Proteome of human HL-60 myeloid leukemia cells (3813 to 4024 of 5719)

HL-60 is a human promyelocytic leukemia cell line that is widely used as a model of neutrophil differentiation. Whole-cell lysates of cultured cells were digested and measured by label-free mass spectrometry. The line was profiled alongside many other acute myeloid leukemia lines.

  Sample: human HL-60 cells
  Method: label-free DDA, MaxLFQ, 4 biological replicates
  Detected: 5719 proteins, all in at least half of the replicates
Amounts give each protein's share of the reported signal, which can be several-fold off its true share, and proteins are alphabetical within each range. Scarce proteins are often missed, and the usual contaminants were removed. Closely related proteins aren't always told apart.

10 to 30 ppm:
gene	protein id	name
AAR2	Q9Y312	Protein AAR2 homolog
AFG2B	Q9BVQ7	ATPase family gene 2 protein homolog B
AGTRAP	Q6RW13	Type-1 angiotensin II receptor-associated protein
AKAP11	Q9UKA4	A-kinase anchor protein 11
ANKMY2	Q8IV38	Ankyrin repeat and MYND domain-containing protein 2
ANKS1A	Q92625	Ankyrin repeat and SAM domain-containing protein 1A
APOO	Q9BUR5	MICOS complex subunit MIC26
APTX	Q7Z2E3	Aprataxin
ARIH2	O95376	E3 ubiquitin-protein ligase ARIH2
ARL6IP4	Q66PJ3	ADP-ribosylation factor-like protein 6-interacting protein 4
ATAD2B	Q9ULI0	ATPase family AAA domain-containing protein 2B
ATP6V1D	Q9Y5K8	V-type proton ATPase subunit D
ATRN	O75882	Attractin
AURKA	O14965	Aurora kinase A
BCL2L11	O43521	Bcl-2-like protein 11
BLOC1S5	Q8TDH9	Biogenesis of lysosome-related organelles complex 1 subunit 5
BPHL	Q86WA6	Serine hydrolase BPHL
BRAP	Q7Z569	BRCA1-associated protein
C11orf68	Q9H3H3	UPF0696 protein C11orf68
CAMKK2	Q96RR4	Calcium/calmodulin-dependent protein kinase kinase 2
CCDC137	Q6PK04	Coiled-coil domain-containing protein 137
CCS	O14618	Copper chaperone for superoxide dismutase
CD55	P08174	Complement decay-accelerating factor
CDKAL1	Q5VV42	Threonylcarbamoyladenosine tRNA methylthiotransferase
CENPV	Q7Z7K6	Centromere protein V
CEP350	Q5VT06	Centrosome-associated protein 350
CIB1	Q99828	Calcium and integrin-binding protein 1
CKS1B	P61024	Cyclin-dependent kinases regulatory subunit 1
CKS2	P33552	Cyclin-dependent kinases regulatory subunit 2
COQ6	Q9Y2Z9	Ubiquinone biosynthesis monooxygenase COQ6, mitochondrial
CTSZ	Q9UBR2	Cathepsin Z
CUSTOS	Q96C57	Protein CUSTOS
CYP20A1	Q6UW02	Cytochrome P450 20A1
D2HGDH	Q8N465	D-2-hydroxyglutarate dehydrogenase, mitochondrial
DCTN6	O00399	Dynactin subunit 6
DNASE2	O00115	Deoxyribonuclease-2-alpha
DPH2	Q9BQC3	2-(3-amino-3-carboxypropyl)histidine synthase subunit 2
EIF4E2	O60573	Eukaryotic translation initiation factor 4E type 2
EIF4EBP1	Q13541	Eukaryotic translation initiation factor 4E-binding protein 1
ELMO2	Q96JJ3	Engulfment and cell motility protein 2
ELP5	Q8TE02	Elongator complex protein 5
EMB	Q6PCB8	Embigin
ERG28	Q9UKR5	Ergosterol biosynthetic protein 28 homolog
FAM107B	Q9H098	Protein FAM107B
FAM234A	Q9H0X4	Protein FAM234A
FARS2	O95363	Phenylalanine--tRNA ligase, mitochondrial
FBXW9	Q5XUX1	F-box/WD repeat-containing protein 9
FLI1	Q01543	Friend leukemia integration 1 transcription factor
FN3KRP	Q9HA64	Ketosamine-3-kinase
FXYD5	Q96DB9	FXYD domain-containing ion transport regulator 5
GABPB1	Q06547	GA-binding protein subunit beta-1
GALK2	Q01415	N-acetylgalactosamine kinase
GALNT14	Q96FL9	Polypeptide N-acetylgalactosaminyltransferase 14
GATD1	Q8NB37	Glutamine amidotransferase-like class 1 domain-containing protein 1
GFI1	Q99684	Zinc finger protein Gfi-1
GINS4	Q9BRT9	DNA replication complex GINS protein SLD5
GLUL	P15104	Glutamine synthetase
GOLM1	Q8NBJ4	Golgi membrane protein 1
GPALPP1	Q8IXQ4	GPALPP motifs-containing protein 1
GPN1	Q9HCN4	GPN-loop GTPase 1
GSK3A	P49840	Glycogen synthase kinase-3 alpha
GTF2E2	P29084	Transcription initiation factor IIE subunit beta
GTF2H3	Q13889	General transcription factor IIH subunit 3
GTF2H4	Q92759	General transcription factor IIH subunit 4
GUK1	Q16774	Guanylate kinase
HAUS6	Q7Z4H7	HAUS augmin-like complex subunit 6
HELZ	P42694	Probable helicase with zinc finger domain
HIRA	P54198	Protein HIRA
HLTF	Q14527	Helicase-like transcription factor
HMG20A	Q9NP66	High mobility group protein 20A
HMG20B	Q9P0W2	SWI/SNF-related matrix-associated actin-dependent regulator of chromatin subfamily E member 1-related
HSH2D	Q96JZ2	Hematopoietic SH2 domain-containing protein
HTRA2	O43464	Serine protease HTRA2, mitochondrial
IFI35	P80217	Interferon-induced 35 kDa protein
IFITM2	Q01629	Interferon-induced transmembrane protein 2
IL18	Q14116	Interleukin-18
INTS10	Q9NVR2	Integrator complex subunit 10
IRAK3	Q9Y616	Interleukin-1 receptor-associated kinase 3
ITCH	Q96J02	E3 ubiquitin-protein ligase Itchy homolog
ITM2B	Q9Y287	Integral membrane protein 2B
KAT2A	Q92830	Histone acetyltransferase KAT2A
KHNYN	O15037	Protein KHNYN
KIF21A	Q7Z4S6	Kinesin-like protein KIF21A
LAMTOR2	Q9Y2Q5	Ragulator complex protein LAMTOR2
LDB1	Q86U70	LIM domain-binding protein 1
LGALSL	Q3ZCW2	Galectin-related protein
LMF2	Q9BU23	Lipase maturation factor 2
LSM14B	Q9BX40	Protein LSM14 homolog B
LYRM4	Q9HD34	LYR motif-containing protein 4
MAP2K4	P45985	Dual specificity mitogen-activated protein kinase kinase 4
MARCHF5	Q9NX47	E3 ubiquitin-protein ligase MARCHF5
MIF4GD	A9UHW6	MIF4G domain-containing protein
MLYCD	O95822	Malonyl-CoA decarboxylase, mitochondrial
MORF4L2	Q15014	Mortality factor 4-like protein 2
MOV10	Q9HCE1	Helicase MOV-10
MPHOSPH6	Q99547	M-phase phosphoprotein 6
MRPL32	Q9BYC8	Large ribosomal subunit protein bL32m
MRPL35	Q9NZE8	Large ribosomal subunit protein bL35m
MRPS18C	Q9Y3D5	Small ribosomal subunit protein bS18m
MTMR6	Q9Y217	Phosphatidylinositol-3,5-bisphosphate 3-phosphatase MTMR6
MTRR	Q9UBK8	Methionine synthase reductase
NAA35	Q5VZE5	N-alpha-acetyltransferase 35, NatC auxiliary subunit
NCKIPSD	Q9NZQ3	NCK-interacting protein with SH3 domain
NDST1	P52848	Bifunctional heparan sulfate N-deacetylase/N-sulfotransferase 1
NELFE	P18615	Negative elongation factor E
NRAS	P01111	GTPase NRas
OSBPL5	Q9H0X9	Oxysterol-binding protein-related protein 5
PATZ1	Q9HBE1	POZ-, AT hook-, and zinc finger-containing protein 1
PCGF1	Q9BSM1	Polycomb group RING finger protein 1
PCIF1	Q9H4Z3	mRNA (2'-O-methyladenosine-N(6)-)-methyltransferase
PDCD2	Q16342	Programmed cell death protein 2
PDF	Q9HBH1	Peptide deformylase, mitochondrial
PEX5	P50542	Peroxisomal targeting signal 1 receptor
PHAX	Q9H814	Phosphorylated adapter RNA export protein
PHF20L1	A8MW92	PHD finger protein 20-like protein 1
PIGN	O95427	GPI ethanolamine phosphate transferase 1
PIP4K2B	P78356	Phosphatidylinositol 5-phosphate 4-kinase type-2 beta
PIP4P1	Q86T03	Type 1 phosphatidylinositol 4,5-bisphosphate 4-phosphatase
PLEKHA2	Q9HB19	Pleckstrin homology domain-containing family A member 2
POGLUT2	Q6UW63	Protein O-glucosyltransferase 2
POLG	P54098	DNA polymerase subunit gamma-1
POLR2G	P62487	DNA-directed RNA polymerase II subunit RPB7
POLR2I	P36954	DNA-directed RNA polymerase II subunit RPB9
POLR3B	Q9NW08	DNA-directed RNA polymerase III subunit RPC2
POM121	Q96HA1	Nuclear envelope pore membrane protein POM 121
PPP1R18	Q6NYC8	Phostensin
PPP1R27	Q86WC6	Protein phosphatase 1 regulatory subunit 27
PPP2R5C	Q13362	Serine/threonine-protein phosphatase 2A 56 kDa regulatory subunit gamma isoform
PPP2R5E	Q16537	Serine/threonine-protein phosphatase 2A 56 kDa regulatory subunit epsilon isoform
PPP4R3B	Q5MIZ7	Serine/threonine-protein phosphatase 4 regulatory subunit 3B
PRCC	Q92733	Proline-rich protein PRCC
PRKACA	P17612	cAMP-dependent protein kinase catalytic subunit alpha
PSMB9	P28065	Proteasome subunit beta type-9
PTPN12	Q05209	Tyrosine-protein phosphatase non-receptor type 12
PXMP2	Q9NR77	Peroxisomal membrane protein 2
QSOX1	O00391	Sulfhydryl oxidase 1
RAB24	Q969Q5	Ras-related protein Rab-24
RABEP1	Q15276	Rab GTPase-binding effector protein 1
RABEP2	Q9H5N1	Rab GTPase-binding effector protein 2
RAC3	P60763	Ras-related C3 botulinum toxin substrate 3
RAD18	Q9NS91	E3 ubiquitin-protein ligase RAD18
RBCK1	Q9BYM8	RanBP-type and C3HC4-type zinc finger-containing protein 1
REL	Q04864	Proto-oncogene c-Rel
RFK	Q969G6	Riboflavin kinase
RGS10	O43665	Regulator of G-protein signaling 10
RHOF	Q9HBH0	Rho-related GTP-binding protein RhoF
RNASE3	P12724	Eosinophil cationic protein
RPS10	P46783	Small ribosomal subunit protein eS10
SAP130	Q9H0E3	Histone deacetylase complex subunit SAP130
SAP30BP	Q9UHR5	SAP30-binding protein
SBF1	O95248	Myotubularin-related protein 5
SEC61G	P60059	Protein transport protein Sec61 subunit gamma
SERF2	P84101	Small EDRK-rich factor 2
SGPL1	O95470	Sphingosine-1-phosphate lyase 1
SHC1	P29353	SHC-transforming protein 1
SHMT1	P34896	Serine hydroxymethyltransferase, cytosolic
SLC20A1	Q8WUM9	Sodium-dependent phosphate transporter 1
SMAP2	Q8WU79	Stromal membrane-associated protein 2
SMARCAL1	Q9NZC9	SWI/SNF-related matrix-associated actin-dependent regulator of chromatin subfamily A-like protein 1
SMG8	Q8ND04	Nonsense-mediated mRNA decay factor SMG8
SMYD3	Q9H7B4	Histone-lysine N-methyltransferase SMYD3
SNAP29	O95721	Synaptosomal-associated protein 29
SNIP1	Q8TAD8	Smad nuclear-interacting protein 1
SP1	P08047	Transcription factor Sp1
SP3	Q02447	Transcription factor Sp3
SPNS1	Q9H2V7	Protein spinster homolog 1
SQLE	Q14534	Squalene monooxygenase
SRA1	Q9HD15	Steroid receptor RNA activator 1
SREK1	Q8WXA9	Splicing regulatory glutamine/lysine-rich protein 1
STX12	Q86Y82	Syntaxin-12
STX5	Q13190	Syntaxin-5
SZRD1	Q7Z422	SUZ RNA-binding domain-containing
TAF6L	Q9Y6J9	TAF6-like RNA polymerase II p300/CBP-associated factor-associated factor 65 kDa subunit 6L
TAX1BP1	Q86VP1	Tax1-binding protein 1
TBC1D24	Q9ULP9	TBC1 domain family member 24
TDP2	O95551	Tyrosyl-DNA phosphodiesterase 2
TDRD7	Q8NHU6	Tudor domain-containing protein 7
TMEM131	Q92545	Transmembrane protein 131
TMEM201	Q5SNT2	Transmembrane protein 201
TMEM41A	Q96HV5	Transmembrane protein 41A
TRAPPC12	Q8WVT3	Trafficking protein particle complex subunit 12
TRAPPC4	Q9Y296	Trafficking protein particle complex subunit 4
TSTD1	Q8NFU3	Thiosulfate:glutathione sulfurtransferase
TUT1	Q9H6E5	Speckle targeted PIP5K1A-regulated poly(A) polymerase
UBAC1	Q9BSL1	Ubiquitin-associated domain-containing protein 1
UBE2C	O00762	Ubiquitin-conjugating enzyme E2 C
UBE2E2	Q96LR5	Ubiquitin-conjugating enzyme E2 E2
UBE2G1	P62253	Ubiquitin-conjugating enzyme E2 G1
UBE2V2	Q15819	Ubiquitin-conjugating enzyme E2 variant 2
UBL4A	P11441	Ubiquitin-like protein 4A
URI1	O94763	Unconventional prefoldin RPB5 interactor 1
USE1	Q9NZ43	Vesicle transport protein USE1
USP16	Q9Y5T5	Ubiquitin carboxyl-terminal hydrolase 16
VAV3	Q9UKW4	Guanine nucleotide exchange factor VAV3
VPS45	Q9NRW7	Vacuolar protein sorting-associated protein 45
WASHC2A	Q641Q2	WASH complex subunit 2A
WDR37	Q9Y2I8	WD repeat-containing protein 37
WDR4	P57081	tRNA (guanine-N(7)-)-methyltransferase non-catalytic subunit WDR4
WIPI2	Q9Y4P8	WD repeat domain phosphoinositide-interacting protein 2
WNK1	Q9H4A3	Serine/threonine-protein kinase WNK1
XPNPEP3	Q9NQH7	Xaa-Pro aminopeptidase 3
XXYLT1	Q8NBI6	Xyloside xylosyltransferase 1
YRDC	Q86U90	Threonylcarbamoyl-AMP synthase
ZAP70	P43403	Tyrosine-protein kinase ZAP-70
ZFP36L2	P47974	mRNA decay activator protein ZFP36L2
ZFP91	Q96JP5	E3 ubiquitin-protein ligase ZFP91
ZFPL1	O95159	Zinc finger protein-like 1
ZMIZ1	Q9ULJ6	Zinc finger MIZ domain-containing protein 1
ZNF24	P17028	Zinc finger protein 24
ZNF281	Q9Y2X9	Zinc finger protein 281
ZNF330	Q9Y3S2	Zinc finger protein 330
ZNHIT2	Q9UHR6	Zinc finger HIT domain-containing protein 2